Rattus norvegicus Protein transport protein Sec61 subunit alpha isoform 1 (Sec61a1)

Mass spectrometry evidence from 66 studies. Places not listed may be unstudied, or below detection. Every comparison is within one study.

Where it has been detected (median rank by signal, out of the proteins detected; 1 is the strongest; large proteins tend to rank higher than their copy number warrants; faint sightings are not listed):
  submandibular gland [rank 270 of 4700 (1 study)]
  primary hepatocytes [rank 220 of 2200 (1 study)]
  prostate [rank 340 of 3900 (1 study)]
  RCS cells [rank 460 of 3400 (1 study)]
  bone marrow mesenchymal stromal cells [rank 740 of 7300 (1 study)]
  glomerulus [rank 720 of 6200 (1 study)]
  cultured neuronal cells [rank 800 of 6300 (1 study)]
  INS-1E cells [rank 890 of 6300 (2 studies, 860 to 920)]
  heart primordium [rank 1000 of 7200 (1 study)]
  kidney tubules [rank 920 of 5900 (1 study)]
  C6 cells [rank 450 of 1300 (1 study)]
  cardiac fibroblasts [rank 660 of 2800 (1 study)]
  primitive heart tube [rank 1100 of 7100 (1 study)]
  INS-1 832/13 cells [rank 770 of 3200 (1 study)]
  periodontal ligament [rank 340 of 600 (1 study)]
  Sertoli cells [rank 960 of 4400 (1 study)]
  NR8383 cells [rank 1200 of 6000 (1 study)]
  lung [rank 1200 of 5100 (3 studies, 670 to 2800)]
  biotube graft [rank 710 of 1600 (1 study)]
  PC12 cells [rank 1100 of 3600 (1 study)]
  atrial cardiomyocytes [rank 1300 of 4400 (1 study)]
  oligodendrocyte precursor cells [rank 1200 of 3400 (1 study)]
  liver [rank 1200 of 3000 (12 studies, middle half 830 to 1500)]
  INS-1 cells [rank 1500 of 5000 (1 study)]
  frontal cortex [rank 1900 of 6700 (1 study)]
  thymus [rank 1400 of 3800 (1 study)]
  spermatocytes [rank 1600 of 4300 (1 study)]
  spermatids [rank 1600 of 4200 (1 study)]
  astrocytes [rank 1500 of 3700 (1 study)]
  brain [rank 1900 of 5500 (2 studies, 1800 to 1900)]
  cardiomyocyte-neuron co-culture [rank 1300 of 2500 (1 study)]
  kidney [rank 1800 of 5100 (5 studies, 1100 to 3300)]
  cortical neurons [rank 1600 of 3300 (2 studies, 1000 to 2100)]
  right atrium [rank 2100 of 5700 (1 study)]
  left atrium [rank 2200 of 5600 (1 study)]
  colon [rank 1300 of 1800 (1 study)]
  spinal cord [rank 2300 of 5500 (4 studies, 1300 to 3600)]
  cardiomyocytes [rank 2000 of 4000 (3 studies, 940 to 2600)]
  trigeminal ganglion [rank 2400 of 4800 (1 study)]
  neurointermediate lobe of pituitary [rank 2900 of 7400 (2 studies, 2400 to 3400)]
  hippocampus [rank 2900 of 6800 (4 studies, 2500 to 5300)]
  testis [rank 2000 of 3000 (4 studies, 1400 to 3500)]
  heart [rank 3100 of 6400 (3 studies, 2900 to 4500)]
  left ventricle [rank 2900 of 5400 (1 study)]
  cerebral cortex [rank 2600 of 3900 (1 study)]
  right ventricle [rank 3300 of 5300 (1 study)]
  nucleus accumbens [rank 3600 of 5900 (2 studies, 3000 to 4200)]

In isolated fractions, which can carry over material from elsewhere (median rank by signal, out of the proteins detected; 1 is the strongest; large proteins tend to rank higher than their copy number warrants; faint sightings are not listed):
  L6 myoblasts, membranes [rank 260 of 6200 (1 study)]
  INS-1E cells, membranes [rank 420 of 9300 (1 study)]
  forebrain, nucleus [rank 240 of 850 (1 study)]
  liver, microsomes [rank 780 of 5400 (1 study)]
  INS-1E cells, nucleus [rank 1100 of 9300 (1 study)]
  frontal cortex, synaptosomes [rank 1100 of 6700 (1 study)]

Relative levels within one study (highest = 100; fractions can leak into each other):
  right atrium 100, left atrium 88, left ventricle 44, right ventricle 30
  fractions of INS-1E cells: membranes 100, nucleus 50, whole 42, cytoplasm 1

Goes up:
  right brain hemisphere of postnatal day 7 Wistar rat pups; hypoxia-ischemia with placebo vs sham surgery: 1.5x (n=12)
  liver of adult female Wistar rats; pregnancy (day 18 of gestation) vs non-pregnant: 1.6x (n=7)

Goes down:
  membrane-enriched fraction of rat L6 myoblast cell line differentiated into myotubes; 3 days of differentiation vs undifferentiated myoblasts: 2x (n=3)
  membrane-enriched fraction of rat L6 myoblast cell line differentiated into myotubes; 7-day myotubes vs undifferentiated myoblasts: 3.2x (n=3)

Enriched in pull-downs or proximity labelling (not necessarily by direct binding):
  anti-HA pull-downs from rat INS-1E cells; Tent5a wild-type pull-down vs uninduced control pull-down: quantified only in Tent5a WT (n=4)
  anti-HA pull-downs from rat INS-1E cells; catalytically inactive Tent5a M1 pull-down vs uninduced control pull-down: quantified only in Tent5a M1 (n=4)

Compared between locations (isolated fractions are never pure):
  Rattus norvegicus; brain vs liver: quantified only in liver (n=3)
  Rattus norvegicus INS-1E cells; cytoplasm vs total lysate: 84x lower (n=3)
  Rattus norvegicus INS-1E cells; membrane fraction vs total lysate: 1.9x higher (n=3)
  Rattus norvegicus; kidney vs lung: 2x lower (n=8, technical repeats)
  Rattus norvegicus; kidney vs liver: 2x lower (n=3)
  heart tissue of rats; left atrium vs left ventricle: 2x higher (n=3)
  Rattus norvegicus; skeletal muscle vs liver, both fresh frozen: 6.9x lower (n=4)
  heart tissue of rats; right atrium vs right ventricle: 3.2x higher (n=3)
  Rattus norvegicus; testis vs liver, both fresh frozen: 3.6x lower (n=4)
  Rattus norvegicus; testis vs liver: 1.7x lower (n=3)